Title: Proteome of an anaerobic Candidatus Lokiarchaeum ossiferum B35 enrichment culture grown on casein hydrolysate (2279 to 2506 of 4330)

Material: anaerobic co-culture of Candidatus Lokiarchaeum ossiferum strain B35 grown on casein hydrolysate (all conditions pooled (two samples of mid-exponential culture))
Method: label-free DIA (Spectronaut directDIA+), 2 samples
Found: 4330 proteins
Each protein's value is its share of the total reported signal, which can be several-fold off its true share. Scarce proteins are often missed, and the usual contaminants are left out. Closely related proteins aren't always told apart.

Serine hydroxymethyltransferase (GNAMCCOK02130)	33 ppm
3-[(3aS,4S,7aS)-7a-methyl-1,5-dioxo-octahydro-1H-inden-4-yl]propanoyl:CoA ligase (DGCBBPAI00591)	33 ppm
Ribosomal RNA small subunit methyltransferase F (GNAMCCOK03694)	33 ppm
hypothetical protein (GNAMCCOK04443)	33 ppm
hypothetical protein (GNAMCCOK00996)	33 ppm
Ion-translocating oxidoreductase complex subunit C (DGCBBPAI01370)	33 ppm
ADP-L-glycero-D-manno-heptose-6-epimerase (GNAMCCOK04306)	33 ppm
D-lactate dehydrogenase (acceptor) (GNAMCCOK04113)	33 ppm
hypothetical protein (GNAMCCOK00499)	33 ppm
Riboflavin synthase (DGCBBPAI01501)	33 ppm
GPN-loop GTPase (GNAMCCOK01905)	33 ppm
Phosphate-specific transport system accessory protein PhoU (DGCBBPAI03151)	32 ppm
UvrABC system protein B (DGCBBPAI00267)	32 ppm
hypothetical protein (GNAMCCOK03604)	32 ppm
hypothetical protein (GNAMCCOK05124)	32 ppm
hypothetical protein (GNAMCCOK04473)	32 ppm
2-methoxy-6-polyprenyl-1,4-benzoquinol methylase, mitochondrial (GNAMCCOK04005)	32 ppm
hypothetical protein (GNAMCCOK04195)	32 ppm
Ktr system potassium uptake protein A (DGCBBPAI02629)	32 ppm
hypothetical protein (GNAMCCOK04523)	32 ppm
hypothetical protein (GNAMCCOK00608)	32 ppm
Putative K(+)-stimulated pyrophosphate-energized sodium pump (IHFPHDCA00184)	32 ppm
hypothetical protein (GNAMCCOK02345)	32 ppm
hypothetical protein (GNAMCCOK04752)	32 ppm
SAMP-activating enzyme E1 (GNAMCCOK03003)	32 ppm
hypothetical protein (GNAMCCOK03683)	32 ppm
hypothetical protein (DGCBBPAI03118)	32 ppm
hypothetical protein (GNAMCCOK01413)	32 ppm
hypothetical protein (DGCBBPAI01784)	32 ppm
hypothetical protein (DGCBBPAI01507)	32 ppm
hypothetical protein (GNAMCCOK02633)	32 ppm
Regulatory protein AtoC (DGCBBPAI00932)	32 ppm
hypothetical protein (GNAMCCOK01309)	32 ppm
hypothetical protein (GNAMCCOK01337)	32 ppm
hypothetical protein (GNAMCCOK04563)	32 ppm
hypothetical protein (GNAMCCOK00520)	32 ppm
Methionine aminopeptidase (GNAMCCOK04232)	32 ppm
DGCBBPAI02935	32 ppm
hypothetical protein (GNAMCCOK04185)	32 ppm
hypothetical protein (GNAMCCOK02161)	32 ppm
Protein-glutamate methylesterase/protein-glutamine glutaminase (GNAMCCOK03968)	31 ppm
putative diguanylate cyclase DgcE (DGCBBPAI02884)	31 ppm
hypothetical protein (GNAMCCOK01284)	31 ppm
Kynurenine formamidase (DGCBBPAI03012)	31 ppm
Bifunctional riboflavin kinase/FMN adenylyltransferase (DGCBBPAI00728)	31 ppm
hypothetical protein (DGCBBPAI03297)	31 ppm
hypothetical protein (GNAMCCOK00202)	31 ppm
Peptidase E (GNAMCCOK03322)	31 ppm
Anaerobic nitric oxide reductase flavorubredoxin (GNAMCCOK05009)	31 ppm
hypothetical protein (GNAMCCOK02420)	31 ppm
hypothetical protein (GNAMCCOK03688)	31 ppm
Acetolactate synthase isozyme 1 small subunit (DGCBBPAI00003)	31 ppm
Lipopolysaccharide assembly protein B (DGCBBPAI02882)	31 ppm
hypothetical protein (GNAMCCOK02783)	31 ppm
hypothetical protein (GNAMCCOK01235)	31 ppm
Tol-Pal system protein TolQ (DGCBBPAI00754)	31 ppm
Formate dehydrogenase subunit alpha (BGHNGLKD02944)	31 ppm
hypothetical protein (DGCBBPAI01227)	31 ppm
hypothetical protein (DGCBBPAI01509)	31 ppm
Peptide chain release factor subunit 1 (GNAMCCOK02657)	31 ppm
Nitric oxide reductase FlRd-NAD(+) reductase (GNAMCCOK00340)	31 ppm
hypothetical protein (GNAMCCOK04378)	31 ppm
Thiamine-monophosphate kinase (GNAMCCOK01646)	31 ppm
Phosphate acetyltransferase (DGCBBPAI00966)	31 ppm
2-iminobutanoate/2-iminopropanoate deaminase (GNAMCCOK03718)	31 ppm
hypothetical protein (GNAMCCOK02906)	31 ppm
Acetate--CoA ligase (GNAMCCOK00605)	31 ppm
hypothetical protein (GNAMCCOK01394)	31 ppm
SAMP-activating enzyme E1 (GNAMCCOK00851)	31 ppm
hypothetical protein (DGCBBPAI00565)	31 ppm
hypothetical protein (DGCBBPAI00194)	31 ppm
hypothetical protein (GNAMCCOK04766)	31 ppm
hypothetical protein (GNAMCCOK01182)	31 ppm
hypothetical protein (GNAMCCOK01374)	31 ppm
Lon protease (DGCBBPAI02147)	31 ppm
hypothetical protein (GNAMCCOK04793)	31 ppm
hypothetical protein (GNAMCCOK04256)	31 ppm
hypothetical protein (GNAMCCOK02984)	31 ppm
hypothetical protein (GNAMCCOK01361)	31 ppm
hypothetical protein (GNAMCCOK02109)	31 ppm
Ribosome maturation factor RimM (DGCBBPAI01655)	30 ppm
Phosphoglycolate phosphatase (DGCBBPAI00062)	30 ppm
Acyl carrier protein (DGCBBPAI00346)	30 ppm
hypothetical protein (GNAMCCOK03926)	30 ppm
N5-carboxyaminoimidazole ribonucleotide mutase (GNAMCCOK04414)	30 ppm
hypothetical protein (GNAMCCOK00175)	30 ppm
hypothetical protein (GNAMCCOK02477)	30 ppm
hypothetical protein (GNAMCCOK03640)	30 ppm
hypothetical protein (DGCBBPAI00649)	30 ppm
hypothetical protein (GNAMCCOK04198)	30 ppm
D-alanyl-D-alanine dipeptidase (DGCBBPAI01606)	30 ppm
hypothetical protein (GNAMCCOK04177)	30 ppm
tRNA-dihydrouridine synthase B (GNAMCCOK00837)	30 ppm
hypothetical protein (DGCBBPAI02460)	30 ppm
ABC transporter glutamine-binding protein GlnH (DGCBBPAI01476)	30 ppm
hypothetical protein (GNAMCCOK01492)	30 ppm
Phosphodiesterase (GNAMCCOK03816)	30 ppm
hypothetical protein (GNAMCCOK04229)	30 ppm
hypothetical protein (DGCBBPAI01738)	30 ppm
hypothetical protein (GNAMCCOK04365)	30 ppm
hypothetical protein (DGCBBPAI03214)	30 ppm
hypothetical protein (GNAMCCOK01861)	30 ppm
Signal recognition particle receptor FtsY (GNAMCCOK01178)	30 ppm
hypothetical protein (GNAMCCOK04409)	30 ppm
hypothetical protein (GNAMCCOK01965)	30 ppm
hypothetical protein (GNAMCCOK00850)	30 ppm
Cobalamin biosynthesis bifunctional protein CbiET (DGCBBPAI01727)	30 ppm
tRNA-splicing ligase RtcB (GNAMCCOK02485)	30 ppm
Endonuclease MutS2 (DGCBBPAI00109)	30 ppm
Protein pelota (GNAMCCOK02289)	30 ppm
hypothetical protein (GNAMCCOK03367)	29 ppm
hypothetical protein (DGCBBPAI02341)	29 ppm
hypothetical protein (GNAMCCOK00778)	29 ppm
Glutamine transport system permease protein GlnP (BGHNGLKD01307)	29 ppm
S-adenosylmethionine decarboxylase proenzyme (GNAMCCOK00177)	29 ppm
Nucleoside diphosphate kinase (DGCBBPAI01383)	29 ppm
Iron-sulfur cluster assembly scaffold protein IscU 2 (GNAMCCOK01700)	29 ppm
hypothetical protein (GNAMCCOK04956)	29 ppm
Photosystem I assembly protein Ycf3 (DGCBBPAI02453)	29 ppm
hypothetical protein (DGCBBPAI01180)	29 ppm
hypothetical protein (DGCBBPAI02785)	29 ppm
NAD kinase (GNAMCCOK04047)	29 ppm
Cytochrome c-553 (DGCBBPAI01001)	29 ppm
hypothetical protein (GNAMCCOK01230)	29 ppm
Tyrosine--tRNA ligase (GNAMCCOK04976)	29 ppm
Oxygen regulatory protein NreC (DGCBBPAI02569)	29 ppm
hypothetical protein (GNAMCCOK03801)	29 ppm
Trk system potassium uptake protein TrkA (DGCBBPAI00133)	29 ppm
hypothetical protein (DGCBBPAI00588)	29 ppm
Oligopeptide transport ATP-binding protein OppD (DGCBBPAI00702)	29 ppm
hypothetical protein (DGCBBPAI02459)	29 ppm
hypothetical protein (GNAMCCOK00415)	29 ppm
Cobalt-precorrin-4 C(11)-methyltransferase (DGCBBPAI01728)	29 ppm
hypothetical protein (GNAMCCOK00547)	29 ppm
Thymidylate kinase (GNAMCCOK04519)	29 ppm
hypothetical protein (GNAMCCOK04891)	29 ppm
Iron-sulfur flavoprotein (GNAMCCOK04673)	29 ppm
50S ribosomal protein L7/L12 (CGNILGKJ02837)	29 ppm
hypothetical protein (GNAMCCOK02670)	29 ppm
DNA mismatch repair protein MutL (DGCBBPAI02771)	29 ppm
Glyceraldehyde-3-phosphate dehydrogenase (DGCBBPAI03085)	29 ppm
hypothetical protein (DGCBBPAI00738)	29 ppm
hypothetical protein (GNAMCCOK02641)	29 ppm
Bifunctional enzyme IspD/IspF (DGCBBPAI00143)	28 ppm
hypothetical protein (DGCBBPAI02148)	28 ppm
hypothetical protein (GNAMCCOK01832)	28 ppm
hypothetical protein (GNAMCCOK04703)	28 ppm
Chromosome partition protein Smc (GNAMCCOK03997)	28 ppm
hypothetical protein (DGCBBPAI02153)	28 ppm
hypothetical protein (DGCBBPAI00015)	28 ppm
hypothetical protein (GNAMCCOK01968)	28 ppm
Adaptive-response sensory-kinase SasA (GNAMCCOK03543)	28 ppm
hypothetical protein (DGCBBPAI00070)	28 ppm
hypothetical protein (GNAMCCOK01690)	28 ppm
hypothetical protein (GNAMCCOK03203)	28 ppm
hypothetical protein (GNAMCCOK00671)	28 ppm
hypothetical protein (DGCBBPAI00472)	28 ppm
hypothetical protein (GNAMCCOK00144)	28 ppm
hypothetical protein (GNAMCCOK03389)	28 ppm
Chemotaxis protein PomA (DGCBBPAI00714)	28 ppm
hypothetical protein (DGCBBPAI01212)	28 ppm
hypothetical protein (GNAMCCOK01362)	28 ppm
putative cyclic di-GMP phosphodiesterase (DGCBBPAI02630)	28 ppm
hypothetical protein (GNAMCCOK01767)	28 ppm
Tungsten-containing aldehyde ferredoxin oxidoreductase (GNAMCCOK02422)	28 ppm
hypothetical protein (DGCBBPAI02903)	28 ppm
hypothetical protein (GNAMCCOK03328)	28 ppm
3-hydroxypropionyl-coenzyme A dehydratase (GNAMCCOK02250)	28 ppm
hypothetical protein (GNAMCCOK04337)	28 ppm
Sporulation initiation inhibitor protein Soj (DGCBBPAI01444)	28 ppm
hypothetical protein (GNAMCCOK02917)	28 ppm
Hydrogenase maturation factor HybF (DGCBBPAI01768)	28 ppm
hypothetical protein (DGCBBPAI01451)	28 ppm
hypothetical protein (GNAMCCOK02682)	28 ppm
hypothetical protein (GNAMCCOK03497)	28 ppm
hypothetical protein (GNAMCCOK04200)	28 ppm
hypothetical protein (GNAMCCOK02825)	28 ppm
hypothetical protein (GNAMCCOK02213)	28 ppm
hypothetical protein (GNAMCCOK01831)	28 ppm
Cobalamin biosynthesis protein CbiB (GNAMCCOK04911)	28 ppm
Bifunctional protein GlmU (GNAMCCOK04637)	28 ppm
hypothetical protein (DGCBBPAI02734)	28 ppm
hypothetical protein (GNAMCCOK00328)	27 ppm
Corrinoid adenosyltransferase (DGCBBPAI00053)	27 ppm
hypothetical protein (DGCBBPAI01087)	27 ppm
hypothetical protein (GNAMCCOK04866)	27 ppm
hypothetical protein (GNAMCCOK00543)	27 ppm
Peptidyl-lysine N-acetyltransferase Pat (DGCBBPAI00534)	27 ppm
Histidinol-phosphate aminotransferase (DGCBBPAI02622)	27 ppm
Protein (GNAMCCOK04054)	27 ppm
Tungsten-containing aldehyde ferredoxin oxidoreductase (GNAMCCOK00752)	27 ppm
putative ribonucleotide transport ATP-binding protein mkl (DGCBBPAI03116)	27 ppm
hypothetical protein (GNAMCCOK02437)	27 ppm
Dihydromethanophenazine:CoB--CoM heterodisulfide reductase subunit D (GNAMCCOK04114)	27 ppm
Adenylylsulfate reductase subunit alpha (BGHNGLKD03240)	27 ppm
hypothetical protein (GNAMCCOK00193)	27 ppm
hypothetical protein (DGCBBPAI03024)	27 ppm
2-amino-4,5-dihydroxy-6-oxo-7-(phosphonooxy)heptanoate synthase (DGCBBPAI00763)	27 ppm
hypothetical protein (DGCBBPAI01429)	27 ppm
Glutamate 5-kinase (DGCBBPAI01801)	27 ppm
hypothetical protein (GNAMCCOK02013)	27 ppm
ABC transporter ATP-binding protein uup (DGCBBPAI03165)	27 ppm
Vitamin B12 import ATP-binding protein BtuD (GNAMCCOK01679)	27 ppm
Peroxyureidoacrylate/ureidoacrylate amidohydrolase RutB (DGCBBPAI00068)	27 ppm
Nucleoid-associated protein (DGCBBPAI00749)	27 ppm
hypothetical protein (GNAMCCOK01245)	27 ppm
hypothetical protein (GNAMCCOK02052)	27 ppm
hypothetical protein (DGCBBPAI00466)	27 ppm
hypothetical protein (GNAMCCOK04988)	27 ppm
Bifunctional adenosylcobalamin biosynthesis protein CobP (DGCBBPAI00772)	27 ppm
hypothetical protein (GNAMCCOK01441)	27 ppm
hypothetical protein (GNAMCCOK03048)	27 ppm
hypothetical protein (DGCBBPAI01711)	27 ppm
hypothetical protein (GNAMCCOK02205)	27 ppm
D-xylose 1-dehydrogenase (NADP(+)) 2 (GNAMCCOK02231)	27 ppm
Regulator of RpoS (GNAMCCOK04656)	27 ppm
RNA polymerase-binding transcription factor DksA (DGCBBPAI02954)	27 ppm
hypothetical protein (GNAMCCOK01696)	27 ppm
hypothetical protein (DGCBBPAI00949)	27 ppm, detected in 1 of 2
Phosphate-import protein PhnD (DGCBBPAI03134)	27 ppm
Motility protein B (DGCBBPAI01534)	27 ppm
Oligopeptide-binding protein AppA (DGCBBPAI01449)	27 ppm
D-aminoacyl-tRNA deacylase (GNAMCCOK03986)	26 ppm
Chorismate synthase (GNAMCCOK02123)	26 ppm
hypothetical protein (DGCBBPAI02140)	26 ppm
Regulator of RpoS (GNAMCCOK03440)	26 ppm
Adaptive-response sensory-kinase SasA (DGCBBPAI01163)	26 ppm
hypothetical protein (GNAMCCOK02867)	26 ppm